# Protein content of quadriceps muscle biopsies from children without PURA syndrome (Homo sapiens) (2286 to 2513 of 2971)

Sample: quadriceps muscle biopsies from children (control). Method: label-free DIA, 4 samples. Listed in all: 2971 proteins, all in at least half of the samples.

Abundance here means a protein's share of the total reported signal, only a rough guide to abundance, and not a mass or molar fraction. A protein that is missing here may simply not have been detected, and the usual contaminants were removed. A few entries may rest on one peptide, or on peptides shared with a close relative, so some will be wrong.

| Rank | Symbol | Protein | Abundance (ppm) | Found in |
| --- | --- | --- | --- | --- |
| 2286 | NOMO3/NOMO2 | BOS complex subunit NOMO3 | 3.3 | 4/4 |
| 2287 | OXSM | 3-oxoacyl-[acyl-carrier-protein] synthase, mitochondrial | 3.3 | 3/4 |
| 2288 | ARHGEF7 | Rho guanine nucleotide exchange factor 7 | 3.3 | 2/4 |
| 2289 | UBE2G1 | Ubiquitin-conjugating enzyme E2 G1 | 3.3 | 4/4 |
| 2290 | MGLL | Monoglyceride lipase | 3.3 | 3/4 |
| 2291 | KTN1 | Kinectin | 3.3 | 4/4 |
| 2292 | PTGFRN | Prostaglandin F2 receptor negative regulator | 3.3 | 4/4 |
| 2293 | TIPRL | TIP41-like protein | 3.3 | 4/4 |
| 2294 | EIF3F | Eukaryotic translation initiation factor 3 subunit F | 3.3 | 4/4 |
| 2295 | ATXN10 | Ataxin-10 | 3.3 | 4/4 |
| 2296 | ATG3 | Ubiquitin-like-conjugating enzyme ATG3 | 3.2 | 4/4 |
| 2297 | BABAM2 | BRISC and BRCA1-A complex member 2 | 3.2 | 4/4 |
| 2298 | ACIN1 | Apoptotic chromatin condensation inducer in the nucleus | 3.2 | 3/4 |
| 2299 | DDRGK1 | DDRGK domain-containing protein 1 | 3.2 | 4/4 |
| 2300 | EZR | Ezrin | 3.2 | 3/4 |
| 2301 | ISYNA1 | Inositol-3-phosphate synthase 1 | 3.2 | 4/4 |
| 2302 | SORBS2 | Sorbin and SH3 domain-containing protein 2 | 3.2 | 3/4 |
| 2303 | MT1X | Metallothionein-1X | 3.2 | 3/4 |
| 2304 | NUBPL | Iron-sulfur cluster transfer protein NUBPL | 3.2 | 3/4 |
| 2305 | CD55 | Complement decay-accelerating factor | 3.2 | 3/4 |
| 2306 | BUB3 | Mitotic checkpoint protein BUB3 | 3.2 | 4/4 |
| 2307 | MAIP1 | m-AAA protease-interacting protein 1, mitochondrial | 3.2 | 4/4 |
| 2308 | CLIC2 | Chloride intracellular channel protein 2 | 3.2 | 4/4 |
| 2309 | PRPSAP1 | Phosphoribosyl pyrophosphate synthase-associated protein 1 | 3.2 | 4/4 |
| 2310 | SMARCA2 | SWI/SNF-related matrix-associated actin-dependent regulator of chromatin subfamily A member 2 | 3.2 | 3/4 |
| 2311 | EMILIN3 | EMILIN-3 | 3.2 | 3/4 |
| 2312 | PGLYRP2 | N-acetylmuramoyl-L-alanine amidase | 3.2 | 4/4 |
| 2313 | LRRC2 | Leucine-rich repeat-containing protein 2 | 3.2 | 4/4 |
| 2314 | RPA3 | Replication protein A 14 kDa subunit | 3.1 | 3/4 |
| 2315 | EFHD1 | EF-hand domain-containing protein D1 | 3.1 | 4/4 |
| 2316 | FAM120A | Constitutive coactivator of PPAR-gamma-like protein 1 | 3.1 | 4/4 |
| 2317 | MRPL46 | Large ribosomal subunit protein mL46 | 3.1 | 4/4 |
| 2318 | XIRP2 | Xin actin-binding repeat-containing protein 2 | 3.1 | 4/4 |
| 2319 | CAPN7 | Calpain-7 | 3.1 | 4/4 |
| 2320 | TTLL12 | Tubulin--tyrosine ligase-like protein 12 | 3.1 | 4/4 |
| 2321 | IGF2R | Cation-independent mannose-6-phosphate receptor | 3.1 | 3/4 |
| 2322 | PEA15 | Astrocytic phosphoprotein PEA-15 | 3.1 | 3/4 |
| 2323 | MRPL19 | Large ribosomal subunit protein bL19m | 3.1 | 4/4 |
| 2324 | GET4 | Golgi to ER traffic protein 4 homolog | 3.1 | 3/4 |
| 2325 | NEK9 | Serine/threonine-protein kinase Nek9 | 3.1 | 4/4 |
| 2326 | RO60 | RNA-binding protein RO60 | 3.1 | 4/4 |
| 2327 | TOM1L2 | TOM1-like protein 2 | 3.1 | 4/4 |
| 2328 | OGT | UDP-N-acetylglucosamine--peptide N-acetylglucosaminyltransferase 110 kDa subunit | 3.1 | 3/4 |
| 2329 | ABHD11 | sn-1-specific diacylglycerol lipase ABHD11 | 3.1 | 4/4 |
| 2330 | MLYCD | Malonyl-CoA decarboxylase, mitochondrial | 3 | 4/4 |
| 2331 | LRPAP1 | Alpha-2-macroglobulin receptor-associated protein | 3 | 4/4 |
| 2332 | ATAD1 | Outer mitochondrial transmembrane helix translocase | 3 | 4/4 |
| 2333 | UBE2H | Ubiquitin-conjugating enzyme E2 H | 3 | 4/4 |
| 2334 | MRPS31 | Small ribosomal subunit protein mS31 | 3 | 4/4 |
| 2335 | TNPO2 | Transportin-2 | 3 | 4/4 |
| 2336 | HTATSF1 | 17S U2 SnRNP complex component HTATSF1 | 3 | 2/4 |
| 2337 | USP15 | Ubiquitin carboxyl-terminal hydrolase 15 | 3 | 4/4 |
| 2338 | MRPL44 | Large ribosomal subunit protein mL44 | 3 | 3/4 |
| 2339 | FAM114A1 | Protein NOXP20 | 3 | 4/4 |
| 2340 | ACACB | Acetyl-CoA carboxylase 2 | 3 | 4/4 |
| 2341 | CFI | Complement factor I | 3 | 4/4 |
| 2342 | C8G | Complement component C8 gamma chain | 3 | 2/4 |
| 2343 | C8orf82 | UPF0598 protein C8orf82 | 3 | 4/4 |
| 2344 | PARL | Presenilin-associated rhomboid-like protein, mitochondrial | 3 | 4/4 |
| 2345 | NOP58 | Nucleolar protein 58 | 3 | 3/4 |
| 2346 | SIRT3 | NAD-dependent protein deacetylase sirtuin-3, mitochondrial | 3 | 4/4 |
| 2347 | RRAGC | Ras-related GTP-binding protein C | 3 | 4/4 |
| 2348 | VPS28 | Vacuolar protein sorting-associated protein 28 homolog | 3 | 3/4 |
| 2349 | ADK | Adenosine kinase | 3 | 3/4 |
| 2350 | COX7A2L | Cytochrome c oxidase subunit 7A2-like, mitochondrial | 3 | 4/4 |
| 2351 | PRPF8 | Pre-mRNA-processing-splicing factor 8 | 2.9 | 4/4 |
| 2352 | ACTL6A | Actin-like protein 6A | 2.9 | 3/4 |
| 2353 | GATM | Glycine amidinotransferase, mitochondrial | 2.9 | 3/4 |
| 2354 | PPIH | Peptidyl-prolyl cis-trans isomerase H | 2.9 | 3/4 |
| 2355 | AP1G1 | AP-1 complex subunit gamma-1 | 2.9 | 4/4 |
| 2356 | APOL2 | Apolipoprotein L2 | 2.9 | 4/4 |
| 2357 | NT5C2 | Cytosolic purine 5'-nucleotidase | 2.9 | 3/4 |
| 2358 | CHTOP | Chromatin target of PRMT1 protein | 2.9 | 4/4 |
| 2359 | NDUFAF6 | NADH dehydrogenase (ubiquinone) complex I, assembly factor 6 | 2.9 | 3/4 |
| 2360 | DMTN | Dematin | 2.9 | 3/4 |
| 2361 | SERPINA7 | Thyroxine-binding globulin | 2.9 | 3/4 |
| 2362 | THRAP3 | Thyroid hormone receptor-associated protein 3 | 2.9 | 2/4 |
| 2363 | NOL3 | Nucleolar protein 3 | 2.9 | 4/4 |
| 2364 | SEC24B | Protein transport protein Sec24B | 2.9 | 3/4 |
| 2365 | WIPI1 | WD repeat domain phosphoinositide-interacting protein 1 | 2.9 | 3/4 |
| 2366 | POLR2C | DNA-directed RNA polymerase II subunit RPB3 | 2.8 | 3/4 |
| 2367 | PLXDC2 | Plexin domain-containing protein 2 | 2.8 | 4/4 |
| 2368 | TUBG1 | Tubulin gamma-1 chain | 2.8 | 3/4 |
| 2369 | AGFG1 | Arf-GAP domain and FG repeat-containing protein 1 | 2.8 | 4/4 |
| 2370 | AKR1C2 | Aldo-keto reductase family 1 member C2 | 2.8 | 4/4 |
| 2371 | PMPCA | Mitochondrial-processing peptidase subunit alpha | 2.8 | 4/4 |
| 2372 | RPL36AL | Ribosomal protein eL42-like | 2.8 | 4/4 |
| 2373 | RCC1 | Regulator of chromosome condensation | 2.8 | 3/4 |
| 2374 | UBAP2 | Ubiquitin-associated protein 2 | 2.8 | 3/4 |
| 2375 | MCCC1 | Methylcrotonoyl-CoA carboxylase subunit alpha, mitochondrial | 2.8 | 2/4 |
| 2376 | ATP6V1H | V-type proton ATPase subunit H | 2.8 | 4/4 |
| 2377 | MT-ATP8 | ATP synthase F(0) complex subunit 8 | 2.8 | 4/4 |
| 2378 | CLASP2 | CLIP-associating protein 2 | 2.8 | 4/4 |
| 2379 | UBXN4 | UBX domain-containing protein 4 | 2.8 | 3/4 |
| 2380 | NFIB | Nuclear factor 1 B-type | 2.8 | 3/4 |
| 2381 | AMZ2 | Archaemetzincin-2 | 2.8 | 3/4 |
| 2382 | RNF170 | E3 ubiquitin-protein ligase RNF170 | 2.8 | 4/4 |
| 2383 | TIA1 | Cytotoxic granule associated RNA binding protein TIA1 | 2.8 | 4/4 |
| 2384 | NFIX | Nuclear factor 1 X-type | 2.8 | 3/4 |
| 2385 | BCL2 | Apoptosis regulator Bcl-2 | 2.8 | 3/4 |
| 2386 | MYORG | Myogenesis-regulating glycosidase | 2.7 | 3/4 |
| 2387 | CTNNBL1 | Beta-catenin-like protein 1 | 2.7 | 3/4 |
| 2388 | IGHV1-46 | Immunoglobulin heavy variable 1-46 | 2.7 | 2/4 |
| 2389 | IGHV5-51 | Immunoglobulin heavy variable 5-51 | 2.7 | 3/4 |
| 2390 | MICU2 | Calcium uptake protein 2, mitochondrial | 2.7 | 4/4 |
| 2391 | USP24 | Ubiquitin carboxyl-terminal hydrolase 24 | 2.7 | 4/4 |
| 2392 | RCN2 | Reticulocalbin-2 | 2.7 | 4/4 |
| 2393 | CUL2 | Cullin-2 | 2.7 | 4/4 |
| 2394 | CORO1C | Coronin-1C | 2.7 | 4/4 |
| 2395 | FAM120B | Constitutive coactivator of peroxisome proliferator-activated receptor gamma | 2.7 | 3/4 |
| 2396 | UGDH | UDP-glucose 6-dehydrogenase | 2.7 | 3/4 |
| 2397 | SPATA20 | Spermatogenesis-associated protein 20 | 2.6 | 4/4 |
| 2398 | PEBP4 | Phosphatidylethanolamine-binding protein 4 | 2.6 | 2/4 |
| 2399 | PPP1R1A | Protein phosphatase 1 regulatory subunit 1A | 2.6 | 3/4 |
| 2400 | NIPSNAP3A | Protein NipSnap homolog 3A | 2.6 | 3/4 |
| 2401 | PAK2 | Serine/threonine-protein kinase PAK 2 | 2.6 | 3/4 |
| 2402 | HOOK3 | Protein Hook homolog 3 | 2.6 | 3/4 |
| 2403 | SGPL1 | Sphingosine-1-phosphate lyase 1 | 2.6 | 3/4 |
| 2404 | BDH2 | Dehydrogenase/reductase SDR family member 6 | 2.6 | 2/4 |
| 2405 | ADPRH | ADP-ribosylhydrolase ARH1 | 2.6 | 3/4 |
| 2406 | RANBP2 | E3 SUMO-protein ligase RanBP2 | 2.6 | 3/4 |
| 2407 | PICALM | Phosphatidylinositol-binding clathrin assembly protein | 2.6 | 4/4 |
| 2408 | EPS15L1 | Epidermal growth factor receptor substrate 15-like 1 | 2.6 | 4/4 |
| 2409 | EMILIN2 | EMILIN-2 | 2.6 | 4/4 |
| 2410 | MRPL15 | Large ribosomal subunit protein uL15m | 2.6 | 3/4 |
| 2411 | UBE3C | Ubiquitin-protein ligase E3C | 2.6 | 3/4 |
| 2412 | TXNRD2 | Thioredoxin reductase 2, mitochondrial | 2.6 | 2/4 |
| 2413 | PEF1 | Peflin | 2.6 | 4/4 |
| 2414 | INPP1 | Inositol polyphosphate 1-phosphatase | 2.6 | 4/4 |
| 2415 | PPTC7 | Protein phosphatase PTC7 homolog | 2.6 | 3/4 |
| 2416 | GTF2I | General transcription factor II-I | 2.6 | 4/4 |
| 2417 | AGPAT1 | 1-acyl-sn-glycerol-3-phosphate acyltransferase alpha | 2.6 | 4/4 |
| 2418 | COPE | Coatomer subunit epsilon | 2.5 | 4/4 |
| 2419 | LRRFIP1 | Leucine-rich repeat flightless-interacting protein 1 | 2.5 | 4/4 |
| 2420 | FGF2 | Fibroblast growth factor 2 | 2.5 | 3/4 |
| 2421 | SH3GLB2 | Endophilin-B2 | 2.5 | 4/4 |
| 2422 | PRKAB1 | 5'-AMP-activated protein kinase subunit beta-1 | 2.5 | 4/4 |
| 2423 | SNX17 | Sorting nexin-17 | 2.5 | 4/4 |
| 2424 | MRPS21 | Small ribosomal subunit protein bS21m | 2.5 | 3/4 |
| 2425 | CYTH1 | Cytohesin-1 | 2.5 | 4/4 |
| 2426 | SLC2A4 | Solute carrier family 2, facilitated glucose transporter member 4 | 2.5 | 4/4 |
| 2427 | SNCA | Alpha-synuclein | 2.5 | 4/4 |
| 2428 | USP13 | Ubiquitin carboxyl-terminal hydrolase 13 | 2.5 | 4/4 |
| 2429 | ACYP1 | Acylphosphatase-1 | 2.5 | 4/4 |
| 2430 | LSS | Lanosterol synthase | 2.5 | 4/4 |
| 2431 | TMSB4X | Thymosin beta-4 | 2.5 | 4/4 |
| 2432 | JPT2 | Jupiter microtubule associated homolog 2 | 2.5 | 3/4 |
| 2433 | LXN | Latexin | 2.5 | 2/4 |
| 2434 | CLASP1 | CLIP-associating protein 1 | 2.4 | 4/4 |
| 2435 | TMEM41A | Transmembrane protein 41A | 2.4 | 2/4 |
| 2436 | GCSH | Glycine cleavage system H protein, mitochondrial | 2.4 | 4/4 |
| 2437 | MIPEP | Mitochondrial intermediate peptidase | 2.4 | 4/4 |
| 2438 | MTM1 | Myotubularin | 2.4 | 4/4 |
| 2439 | ABCB6 | ATP-binding cassette sub-family B member 6 | 2.4 | 3/4 |
| 2440 | SLC25A46 | Mitochondrial outer membrane protein SLC25A46 | 2.4 | 4/4 |
| 2441 | ATE1 | Arginyl-tRNA--protein transferase 1 | 2.4 | 4/4 |
| 2442 | AGO1 | Protein argonaute-1 | 2.4 | 4/4 |
| 2443 | TYMP | Thymidine phosphorylase | 2.4 | 4/4 |
| 2444 | MRPS35 | Small ribosomal subunit protein mS35 | 2.4 | 4/4 |
| 2445 | MBOAT7 | Membrane-bound acylglycerophosphatidylinositol O-acyltransferase MBOAT7 | 2.4 | 2/4 |
| 2446 | POLDIP2 | Polymerase delta-interacting protein 2 | 2.4 | 4/4 |
| 2447 | LRRC59 | Leucine-rich repeat-containing protein 59 | 2.4 | 4/4 |
| 2448 | SEPTIN10 | Septin-10 | 2.4 | 3/4 |
| 2449 | SF1 | Splicing factor 1 | 2.4 | 4/4 |
| 2450 | LPIN1 | Phosphatidate phosphatase LPIN1 | 2.4 | 4/4 |
| 2451 | LZIC | Protein LZIC | 2.4 | 2/4 |
| 2452 | PPP2R5E | Serine/threonine-protein phosphatase 2A 56 kDa regulatory subunit epsilon isoform | 2.4 | 3/4 |
| 2453 | PPP1R14B | Protein phosphatase 1 regulatory subunit 14B | 2.4 | 3/4 |
| 2454 | FN3KRP | Ketosamine-3-kinase | 2.4 | 3/4 |
| 2455 | HOMER2 | Homer protein homolog 2 | 2.3 | 3/4 |
| 2456 | CIAO1 | Probable cytosolic iron-sulfur protein assembly protein CIAO1 | 2.3 | 4/4 |
| 2457 | L3HYPDH | Trans-3-hydroxy-L-proline dehydratase | 2.3 | 4/4 |
| 2458 | IGLV3-10 | Immunoglobulin lambda variable 3-10 | 2.3 | 3/4 |
| 2459 | TNIP1 | TNFAIP3-interacting protein 1 | 2.3 | 2/4 |
| 2460 | DNAJC13 | DnaJ homolog subfamily C member 13 | 2.3 | 3/4 |
| 2461 | EEF2K | Eukaryotic elongation factor 2 kinase | 2.3 | 3/4 |
| 2462 | PPP2R3A | Serine/threonine-protein phosphatase 2A regulatory subunit B'' subunit alpha | 2.3 | 4/4 |
| 2463 | MIX23 | Protein MIX23 | 2.3 | 3/4 |
| 2464 | RPRD1B | Regulation of nuclear pre-mRNA domain-containing protein 1B | 2.3 | 3/4 |
| 2465 | FREM2 | FRAS1-related extracellular matrix protein 2 | 2.3 | 3/4 |
| 2466 | MAPRE3 | Microtubule-associated protein RP/EB family member 3 | 2.3 | 4/4 |
| 2467 | DARS2 | Aspartate--tRNA ligase, mitochondrial | 2.3 | 4/4 |
| 2468 | PGM3 | Phosphoacetylglucosamine mutase | 2.3 | 3/4 |
| 2469 | ATPAF2 | ATP synthase mitochondrial F1 complex assembly factor 2 | 2.3 | 4/4 |
| 2470 | NFIC | Nuclear factor 1 C-type | 2.3 | 3/4 |
| 2471 | FBLN2 | Fibulin-2 | 2.3 | 4/4 |
| 2472 | CRYL1 | Lambda-crystallin homolog | 2.3 | 2/4 |
| 2473 | RABGGTA | Geranylgeranyl transferase type-2 subunit alpha | 2.3 | 4/4 |
| 2474 | MRPL9 | Large ribosomal subunit protein bL9m | 2.3 | 3/4 |
| 2475 | KYAT3 | Kynurenine--oxoglutarate transaminase 3 | 2.3 | 3/4 |
| 2476 | XPO4 | Exportin-4 | 2.3 | 3/4 |
| 2477 | GFUS | GDP-L-fucose synthase | 2.3 | 3/4 |
| 2478 | TMX2 | Thioredoxin-related transmembrane protein 2 | 2.3 | 4/4 |
| 2479 | NHERF1 | Na(+)/H(+) exchange regulatory cofactor NHE-RF1 | 2.3 | 3/4 |
| 2480 | PNN | Pinin | 2.2 | 3/4 |
| 2481 | HS1BP3 | HCLS1-binding protein 3 | 2.2 | 4/4 |
| 2482 | SDCBP | Syntenin-1 | 2.2 | 3/4 |
| 2483 | RRM2B | Ribonucleoside-diphosphate reductase subunit M2 B | 2.2 | 4/4 |
| 2484 | ACSF3 | Malonate--CoA ligase ACSF3, mitochondrial | 2.2 | 3/4 |
| 2485 | CD38 | ADP-ribosyl cyclase/cyclic ADP-ribose hydrolase 1 | 2.2 | 4/4 |
| 2486 | ADI1 | Acireductone dioxygenase | 2.2 | 3/4 |
| 2487 | SMTN | Smoothelin | 2.2 | 4/4 |
| 2488 | ZMPSTE24 | CAAX prenyl protease 1 homolog | 2.2 | 3/4 |
| 2489 | SERPINB9 | Serpin B9 | 2.2 | 4/4 |
| 2490 | COTL1 | Coactosin-like protein | 2.2 | 2/4 |
| 2491 | EIF2B3 | Translation initiation factor eIF2B subunit gamma | 2.2 | 3/4 |
| 2492 | DBNL | Drebrin-like protein | 2.2 | 4/4 |
| 2493 | COPG2 | Coatomer subunit gamma-2 | 2.2 | 2/4 |
| 2494 | NDUFAF7 | Protein arginine methyltransferase NDUFAF7, mitochondrial | 2.2 | 3/4 |
| 2495 | NCLN | BOS complex subunit NCLN | 2.2 | 4/4 |
| 2496 | UBE2O | (E3-independent) E2 ubiquitin-conjugating enzyme | 2.2 | 3/4 |
| 2497 | DDI2 | Protein DDI1 homolog 2 | 2.2 | 4/4 |
| 2498 | TBRG4 | FAST kinase domain-containing protein 4 | 2.2 | 3/4 |
| 2499 | PDK1 | [Pyruvate dehydrogenase (acetyl-transferring)] kinase isozyme 1, mitochondrial | 2.2 | 4/4 |
| 2500 | ALG5 | Dolichyl-phosphate beta-glucosyltransferase | 2.2 | 2/4 |
| 2501 | DNAJB5 | DnaJ homolog subfamily B member 5 | 2.1 | 4/4 |
| 2502 | SRPRA | Signal recognition particle receptor subunit alpha | 2.1 | 4/4 |
| 2503 | EARS2 | Nondiscriminating glutamyl-tRNA synthetase EARS2, mitochondrial | 2.1 | 4/4 |
| 2504 | THNSL1 | Threonine synthase-like 1 | 2.1 | 4/4 |
| 2505 | CORO1A | Coronin-1A | 2.1 | 4/4 |
| 2506 | RAB8A | Ras-related protein Rab-8A | 2.1 | 2/4 |
| 2507 | NBAS | NBAS subunit of NRZ tethering complex | 2.1 | 4/4 |
| 2508 | AKAP1 | A-kinase anchor protein 1, mitochondrial | 2.1 | 3/4 |
| 2509 | LAMTOR1 | Ragulator complex protein LAMTOR1 | 2.1 | 4/4 |
| 2510 | BNIP1 | Vesicle transport protein SEC20 | 2.1 | 3/4 |
| 2511 | CLYBL | Citramalyl-CoA lyase, mitochondrial | 2.1 | 4/4 |
| 2512 | PON2 | Serum paraoxonase/arylesterase 2 | 2.1 | 3/4 |
| 2513 | RNPS1 | RNA-binding protein with serine-rich domain 1 | 2.1 | 3/4 |